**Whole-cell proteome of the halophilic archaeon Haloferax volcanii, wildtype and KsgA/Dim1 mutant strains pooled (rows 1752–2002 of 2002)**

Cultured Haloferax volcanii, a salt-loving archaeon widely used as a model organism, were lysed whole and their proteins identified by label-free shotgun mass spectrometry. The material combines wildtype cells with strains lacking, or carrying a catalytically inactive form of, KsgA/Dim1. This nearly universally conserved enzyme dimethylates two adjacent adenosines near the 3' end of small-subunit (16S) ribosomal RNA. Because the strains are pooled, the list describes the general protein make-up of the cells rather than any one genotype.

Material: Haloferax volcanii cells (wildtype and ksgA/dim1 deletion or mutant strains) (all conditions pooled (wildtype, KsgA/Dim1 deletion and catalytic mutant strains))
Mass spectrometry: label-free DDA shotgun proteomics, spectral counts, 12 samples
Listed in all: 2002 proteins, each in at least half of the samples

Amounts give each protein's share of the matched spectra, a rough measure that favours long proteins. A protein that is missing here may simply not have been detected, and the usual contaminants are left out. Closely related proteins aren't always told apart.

| rank | gene or accession | protein | amount (ppm) |
| --- | --- | --- | --- |
| 1752 | HVO_A0279_A | transcription elongation factor TFS | 37 |
| 1753 | HVO_2629 | HTR-like protein | 37 |
| 1754 | HVO_0569 | RIO-type serine/threonine protein kinase Rio2 | 37 |
| 1755 | HVO_2418 | Secreted glycoprotein | 37 |
| 1756 | HVO_1927 | DUF389 family protein | 37 |
| 1757 | HVO_1513 | beta-lactamase domain protein | 37 |
| 1758 | HVO_B0153 | CapB domain protein | 36 |
| 1759 | HVO_1398 | ABC-type transport system permease protein (probable substrate sugar) | 35 |
| 1760 | HVO_0767 | small CPxCG-related zinc finger protein | 35 |
| 1761 | HVO_2890 | DUF649 family protein | 35 |
| 1762 | HVO_2165 | ABC-type transport system permease protein | 35 |
| 1763 | HVO_0486 | endonuclease NucS | 34 |
| 1764 | HVO_0479 | MJ0936 family phosphodiesterase | 34 |
| 1765 | HVO_2014 | small CPxCG-related zinc finger protein | 34 |
| 1766 | HVO_1703 | probable DEAD/DEAH box helicase | 34 |
| 1767 | HVO_1923 | probable 16S rRNA maturation protein | 34 |
| 1768 | HVO_B0004 | serine hydroxymethyltransferase | 34 |
| 1769 | HVO_1851 | HAD superfamily hydrolase | 34 |
| 1770 | HVO_2104 | phosphotransferase system component IIB | 34 |
| 1771 | HVO_A0010 | DUF2204 family protein | 34 |
| 1772 | HVO_2689 | Uncharacterized protein | 34 |
| 1773 | HVO_0235 | SWIM zinc finger domain protein | 34 |
| 1774 | HVO_2709 | GNAT family acetyltransferase | 34 |
| 1775 | HVO_2201 | 7,8-didemethyl-8-hydroxy-5-deazariboflavin synthase subunit 1 | 34 |
| 1776 | HVO_2905 | MaoC domain protein | 34 |
| 1777 | HVO_1095 | Secreted glycoprotein | 34 |
| 1778 | HVO_2364 | KaiC-type circadian clock protein CirB | 34 |
| 1779 | HVO_0445 | ABC-type transport system permease protein (probable substrate phosphate/phosphonate) | 34 |
| 1780 | HVO_B0132 | PQQ repeat protein | 33 |
| 1781 | HVO_B0093 | ABC-type transport system periplasmic substrate-binding protein (probable substrate dipeptide/oligopeptide) | 33 |
| 1782 | HVO_2694 | ABC-type transport system permease protein (probable substrate sugar) | 33 |
| 1783 | aglQ | Archaeal glycosylation protein Q | 33 |
| 1784 | HVO_A0236 | Uncharacterized protein | 32 |
| 1785 | HVO_A0181 | Lipoprotein | 32 |
| 1786 | HVO_B0321 | GFO family oxidoreductase | 32 |
| 1787 | HVO_1197 | RIO-type protein kinase domain protein | 32 |
| 1788 | HVO_0260 | homolog to phage PhiH1 repressor protein | 32 |
| 1789 | HVO_2376 | ABC-type transport system permease protein (probable substrate phosphate) | 32 |
| 1790 | HVO_0635 | DUF4129 domain protein | 31 |
| 1791 | HVO_0090 | Uncharacterized protein | 31 |
| 1792 | HVO_A0188 | homolog to endonuclease VapC | 31 |
| 1793 | HVO_1780 | HTH domain protein | 31 |
| 1794 | HVO_0246 | ArsR family transcription regulator | 31 |
| 1795 | HVO_A0287 | homolog to mandelate racemase / homolog to muconate lactonizing enzyme | 31 |
| 1796 | xacF | Alpha-ketoglutarate semialdehyde dehydrogenase | 31 |
| 1797 | HVO_2133 | Orc1-type DNA replication protein | 31 |
| 1798 | HVO_A0178 | A-type ATP synthase subunit D | 31 |
| 1799 | HVO_1712 | START domain protein | 31 |
| 1800 | xacR | HTH-type transcriptional regulator XacR | 31 |
| 1801 | HVO_1052 | transcription initiation factor TFB | 31 |
| 1802 | HVO_2291 | Uncharacterized protein | 31 |
| 1803 | HVO_1350 | ArsR family transcription regulator | 31 |
| 1804 | HVO_1477 | eDNA utilization nuclease | 31 |
| 1805 | HVO_0669 | 2-oxoacid dehydrogenase E1 component alpha subunit | 31 |
| 1806 | HVO_2787 | Small CPxCG-related zinc finger protein | 31 |
| 1807 | HVO_1700 | HTH domain protein | 31 |
| 1808 | HVO_A0621 | DUF91 domain-containing protein | 31 |
| 1809 | HVO_A0551 | acyl-CoA synthetase | 31 |
| 1810 | HVO_0763 | DoxX domain protein | 31 |
| 1811 | HVO_2590 | probable oxidoreductase (short-chain dehydrogenase family) | 31 |
| 1812 | tfb2 | Transcription initiation factor IIB 2 | 31 |
| 1813 | HVO_2171 | DUF58 family protein | 31 |
| 1814 | HVO_1514 | Uncharacterized protein | 31 |
| 1815 | HVO_0068 | 2-dehydropantoate 2-reductase | 31 |
| 1816 | HVO_A0428 | ABC-type transport system periplasmic substrate-binding protein (probable substrate dipeptide/oligopeptide) | 30 |
| 1817 | HVO_0794 | CTAG modification methylase | 30 |
| 1818 | HVO_2612 | sugar kinase | 30 |
| 1819 | HVO_1063 | Mrp-type sodium/proton antiporter system subunit G | 30 |
| 1820 | HVO_0110 | sensor box histidine kinase | 29 |
| 1821 | HVO_A0290 | 2-dehydro-3-deoxy-phosphogluconate aldolase, bacterial-type | 29 |
| 1822 | HVO_0542 | Uncharacterized protein | 28 |
| 1823 | HVO_A0425 | ABC-type transport system ATP-binding protein (probable substrate dipeptide/oligopeptide) | 28 |
| 1824 | HVO_0632 | sensor box histidine kinase | 28 |
| 1825 | HVO_1664 | cyclin domain protein | 28 |
| 1826 | HVO_2410 | UPF0753 family protein | 28 |
| 1827 | HVO_A0622 | Uncharacterized protein | 28 |
| 1828 | HVO_B0261 | pyridoxal phosphate-dependent aminotransferase | 28 |
| 1829 | HVO_1841_A | death-on-curing family protein | 28 |
| 1830 | HVO_2042 | Orc1-type DNA replication protein | 28 |
| 1831 | HVO_0709 | aminodeoxychorismate synthase component 2 | 28 |
| 1832 | HVO_A0341 | amidase (hydantoinase/carbamoylase family) | 28 |
| 1833 | HVO_B0131 | HTH domain protein | 28 |
| 1834 | HVO_2979 | CobW domain protein | 28 |
| 1835 | HVO_A0100 | ISHwa16-type transposase ISHvo16 | 28 |
| 1836 | HVO_1126 | transducer protein HemAT | 28 |
| 1837 | HVO_2827 | UvrD/REP family helicase | 27 |
| 1838 | HVO_2872 | Transcriptional initiation protein Tat | 27 |
| 1839 | HVO_2316 | serpin family protein | 27 |
| 1840 | HVO_2693 | ABC-type transport system permease protein (probable substrate sugar) | 27 |
| 1841 | HVO_0531 | ABC-type transport system permease protein (probable substrate sugar) | 27 |
| 1842 | HVO_A0280 | IclR family transcription regulator | 27 |
| 1843 | HVO_0896 | acyl-CoA synthetase | 26 |
| 1844 | HVO_1200 | fla cluster protein FlaD | 26 |
| 1845 | HVO_0772A | small CPxCG-related zinc finger protein | 25 |
| 1846 | HVO_1652 | Small CPxCG-related zinc finger protein | 25 |
| 1847 | HVO_1399 | ABC-type transport system permease protein (probable substrate sugar) | 25 |
| 1848 | HVO_1898 | transcription elongation factor Spt4 | 25 |
| 1849 | HVO_0193 | Uncharacterized protein | 25 |
| 1850 | HVO_0951 | Uncharacterized protein | 25 |
| 1851 | HVO_A0053 | DUF8129 domain-containing protein | 25 |
| 1852 | HVO_1365 | rhodanese domain protein / beta-lactamase domain protein | 25 |
| 1853 | HVO_1548 | Lipoprotein | 25 |
| 1854 | HVO_B0197 | ABC-type transport system permease protein | 25 |
| 1855 | HVO_2307 | HAD superfamily hydrolase | 25 |
| 1856 | HVO_A0179 | Uncharacterized protein | 25 |
| 1857 | HVO_0289 | Helicase | 25 |
| 1858 | HVO_1993 | probable S-adenosylmethionine-dependent methyltransferase | 25 |
| 1859 | HVO_0386 | Uncharacterized protein | 25 |
| 1860 | HVO_2660 | receiver/sensor box histidine kinase | 25 |
| 1861 | HVO_B0031 | probable oxidoreductase (short-chain dehydrogenase family) | 25 |
| 1862 | HVO_A0158 | acyl-CoA synthetase | 25 |
| 1863 | aglI | Glycosyltransferase AglI | 25 |
| 1864 | HVO_0718 | protein translocase subunit SecE | 25 |
| 1865 | HVO_1779 | transducer protein Htr8 | 25 |
| 1866 | HVO_0975 | TIGR03663 family protein | 25 |
| 1867 | HVO_0099 | helicase domain protein | 25 |
| 1868 | HVO_1260 | von Willebrand factor type A domain protein | 25 |
| 1869 | HVO_0241 | small CPxCG-related zinc finger protein | 25 |
| 1870 | HVO_0696 | PhzF family protein | 24 |
| 1871 | HVO_0656 | DUF2103 family protein | 24 |
| 1872 | HVO_0114 | RNA 2',3'-cyclic phosphodiesterase | 24 |
| 1873 | HVO_0033 | UspA domain protein | 24 |
| 1874 | HVO_A0525 | enoyl-CoA hydratase | 24 |
| 1875 | HVO_A0157 | integrase family protein / bat box HTH-10 family transcription regulator | 24 |
| 1876 | HVO_0113 | probable phosphatase (histidine phosphatase family protein) | 24 |
| 1877 | HVO_2198 | 7,8-didemethyl-8-hydroxy-5-deazariboflavin synthase subunit 2 | 24 |
| 1878 | HVO_1150 | IS200-type transposase HfIRS11 | 24 |
| 1879 | HVO_B0194 | LppX domain protein | 24 |
| 1880 | HVO_0285 | M50 family metalloprotease | 24 |
| 1881 | HVO_0954 | DUF304 domain protein | 24 |
| 1882 | HVO_C0075 | ABC-type transport system periplasmic substrate-binding protein (probable substrate dipeptide/oligopeptide) | 22 |
| 1883 | HVO_0803 | homolog to restriction system mrr | 22 |
| 1884 | HVO_2920 | DUF4177 family protein | 22 |
| 1885 | HVO_2320 | GNAT family acetyltransferase | 22 |
| 1886 | HVO_A0275 | DUF7973 domain-containing protein | 22 |
| 1887 | HVO_1801 | Uncharacterized protein | 22 |
| 1888 | HVO_A0182 | Uncharacterized protein | 22 |
| 1889 | HVO_0945 | ba3-type terminal oxidase subunit I | 22 |
| 1890 | HVO_1339 | Uncharacterized protein | 22 |
| 1891 | khk | Ketohexokinase | 22 |
| 1892 | HVO_A0289 | enamine/imine deaminase | 22 |
| 1893 | HVO_0676 | DUF2078 family protein | 22 |
| 1894 | HVO_1814 | Peptidase M23 family protein | 22 |
| 1895 | HVO_B0041 | siderophore biosynthesis protein IucC | 22 |
| 1896 | HVO_B0102 | glycoside hydrolase family protein | 22 |
| 1897 | HVO_1597 | Transcriptional initiation protein Tat | 22 |
| 1898 | HVO_B0358 | Uncharacterized protein | 22 |
| 1899 | HVO_0977 | N5-carboxyaminoimidazole ribonucleotide mutase | 22 |
| 1900 | HVO_1302 | DNA-directed DNA polymerase Y | 22 |
| 1901 | HVO_2909 | 6-hydroxymethyl-7,8-dihydropterin pyrophosphokinase MptE | 22 |
| 1902 | dmsR | Dimethyl sulfoxide reductase transcriptional activator | 22 |
| 1903 | HVO_2389 | haloacid dehalogenase, type II | 22 |
| 1904 | HVO_2340 | amine oxidase family protein | 22 |
| 1905 | tsgA13 | Putative ABC transporter glucose-binding protein TsgA13 | 22 |
| 1906 | HVO_A0424 | HTH-10 family transcription regulator | 22 |
| 1907 | HVO_2111 | 4-hydroxythreonine-4-phosphate dehydrogenase | 22 |
| 1908 | HVO_0702 | DUF2298 family protein | 21 |
| 1909 | HVO_1416 | APH family phosphotransferase | 21 |
| 1910 | HVO_1283 | oxidoreductase (homolog to zinc-containing alcohol dehydrogenase / threonine 3-dehydrogenase) | 21 |
| 1911 | HVO_A0430 | DUF1611 family protein | 21 |
| 1912 | HVO_A0267 | D-galactonate dehydratase | 21 |
| 1913 | HVO_C0076 | IclR family transcription regulator | 21 |
| 1914 | HVO_B0113 | probable F420-dependent oxidoreductase | 21 |
| 1915 | HVO_2342 | MATE efflux family protein | 19 |
| 1916 | HVO_0265 | Type II toxin-antitoxin system HicB family antitoxin | 19 |
| 1917 | HVO_B0174 | Uncharacterized protein | 19 |
| 1918 | HVO_1206 | taxis cluster protein CheC | 19 |
| 1919 | HVO_A0065 | DNA-directed DNA polymerase B2 | 19 |
| 1920 | flgA2 | Flagellin A2 | 19 |
| 1921 | HVO_1441 | ABC-type transport system permease protein | 19 |
| 1922 | HVO_0910 | Uncharacterized protein | 19 |
| 1923 | HVO_B0306 | amidase (hydantoinase/carbamoylase family) | 19 |
| 1924 | HVO_B0199 | deaminase domain protein | 19 |
| 1925 | HVO_1225 | purine-binding taxis protein CheW | 19 |
| 1926 | HVO_2148 | TIGR03995 family protein | 19 |
| 1927 | HVO_1118 | small CPxCG-related zinc finger protein | 19 |
| 1928 | HVO_1331 | ArsR family transcription regulator | 19 |
| 1929 | HVO_0544 | major facilitator superfamily transport protein | 19 |
| 1930 | HVO_1908 | assimilatory nitrate reductase | 19 |
| 1931 | HVO_1479 | TIGR03663 family protein | 19 |
| 1932 | HVO_2962 | cro/C1 family transcription regulator | 19 |
| 1933 | HVO_A0160 | sensor box histidine kinase | 19 |
| 1934 | HVO_0726 | endonuclease V | 19 |
| 1935 | HVO_1740 | Uncharacterized protein | 18 |
| 1936 | HVO_2828 | Uncharacterized protein | 18 |
| 1937 | HVO_A0591 | DICT domain protein | 18 |
| 1938 | HVO_1934 | translation initiation factor aIF-2B alpha subunit | 18 |
| 1939 | HVO_0605 | IclR family transcription regulator | 18 |
| 1940 | HVO_A0522 | acetyl-CoA C-acyltransferase | 18 |
| 1941 | HVO_B0100 | aldehyde dehydrogenase | 18 |
| 1942 | HVO_2315 | tritrans,polycis-undecaprenyl-diphosphate synthase (geranylgeranyl-diphosphate specific) | 18 |
| 1943 | HVO_0562 | ABC-type transport system permease protein (probable substrate maltose) | 18 |
| 1944 | HVO_2101 | phosphocarrier protein HPr | 18 |
| 1945 | HVO_0807 | DUF7979 domain-containing protein | 18 |
| 1946 | HVO_1232 | putative AhpD family alkylhydroperoxidase | 18 |
| 1947 | HVO_2576 | DnaJ N-terminal domain protein | 18 |
| 1948 | HVO_B0096 | homolog to sugar epimerase/dehydratase | 18 |
| 1949 | HVO_A0501 | homolog to S-adenosylmethionine-dependent methyltransferase | 18 |
| 1950 | HVO_0596 | DUF8054 domain-containing protein | 18 |
| 1951 | HVO_1261 | Aerotolerance regulator N-terminal domain-containing protein | 18 |
| 1952 | HVO_1737 | DUF790 family protein | 18 |
| 1953 | HVO_A0527 | IclR family transcription regulator | 18 |
| 1954 | HVO_0987 | NADH dehydrogenase-like complex subunit M | 16 |
| 1955 | HVO_0609 | beta-lactamase domain protein | 16 |
| 1956 | HVO_2993 | prepilin/preflagellin peptidase | 16 |
| 1957 | HVO_2634 | Uncharacterized protein | 16 |
| 1958 | HVO_2002 | ArsR family transcription regulator | 16 |
| 1959 | HVO_0643 | Uncharacterized protein | 16 |
| 1960 | HVO_2064 | Uncharacterized protein | 16 |
| 1961 | HVO_2276 | ATP-binding protein | 16 |
| 1962 | HVO_0275 | ISH5-type transposase ISHvo11 | 16 |
| 1963 | HVO_B0272 | receiver box HTH-10 family transcription regulator | 16 |
| 1964 | HVO_1736 |  | 16 |
| 1965 | HVO_0554 | transducer protein BasT | 16 |
| 1966 | HVO_0933 | P-type transport ATPase (probable substrate calcium/metal cation) | 16 |
| 1967 | HVO_2670 | FAD-dependent oxidoreductase (GlcD/DLD_GlcF/GlpC domain fusion protein) | 15 |
| 1968 | HVO_2522 | Lrp/AsnC family transcription regulator | 15 |
| 1969 | HVO_0532 | ABC-type transport system permease protein (probable substrate sugar) | 15 |
| 1970 | HVO_0318 | receiver/sensor/bat box HTH-10 family transcription regulator | 15 |
| 1971 | HVO_2996 | transport protein (probable substrate phosphate/sulfate) | 15 |
| 1972 | HVO_1160 | type IV pilus biogenesis complex ATPase subunit | 15 |
| 1973 | HVO_B0213 | myo-inositol-1-phosphate synthase | 15 |
| 1974 | HVO_0672 | Uncharacterized protein | 15 |
| 1975 | HVO_0443 | UPF0215 family protein | 15 |
| 1976 | HVO_1706 | ABC-type transport system permease protein (probable substrate iron) | 15 |
| 1977 | kdgK2 | 2-dehydro-3-deoxygalactonokinase | 15 |
| 1978 | HVO_2033 | ABC-type transport system permease protein (probable substrate sugar) | 15 |
| 1979 | HVO_2975 | DUF8052 domain-containing protein | 15 |
| 1980 | HVO_0418 | homolog to haloviral protein | 15 |
| 1981 | HVO_2607 | PQQ repeat protein | 15 |
| 1982 | HVO_0244 | transport protein (probable substrate zinc/cadmium/cobalt) | 13 |
| 1983 | HVO_1922 | DUF1486 family protein | 13 |
| 1984 | HVO_B0186 | ABC-type transport system permease protein (probable substrate dipeptide/oligopeptide) | 13 |
| 1985 | HVO_0232 | Uncharacterized protein | 13 |
| 1986 | HVO_A0336 | ABC-type transport system ATP-binding protein (probable substrate dipeptide/oligopeptide) | 13 |
| 1987 | HVO_2621A | small CPxCG-related zinc finger protein | 13 |
| 1988 | HVO_1888_A | conserved hypothetical protein | 13 |
| 1989 | HVO_2021 | Uncharacterized protein | 12 |
| 1990 | HVO_B0020 | HTH-10 family transcription regulator | 12 |
| 1991 | HVO_0598 | DUF8116 domain-containing protein | 12 |
| 1992 | HVO_B0357 | spermidine synthase | 12 |
| 1993 | HVO_0093 | Uncharacterized protein | 12 |
| 1994 | HVO_0856 | DUF7322 domain-containing protein | 12 |
| 1995 | HVO_B0002 | peptidase M20 family protein (homolog to succinyl-diaminopimelate desuccinylase) | 12 |
| 1996 | HVO_C0028 | Uncharacterized protein | 12 |
| 1997 | HVO_2602 | transport protein (probable substrate zinc/cadmium/cobalt) | 12 |
| 1998 | HVO_1978 | ribonuclease H, type 2 | 12 |
| 1999 | HVO_B0146 | aminotransferase class V | 12 |
| 2000 | HVO_2849 | probable PrkA-type serine/threonine protein kinase | 12 |
| 2001 | HVO_A0620 | Lipoprotein | 12 |
| 2002 | HVO_2667 | hydroxyethylthiazole kinase | 12 |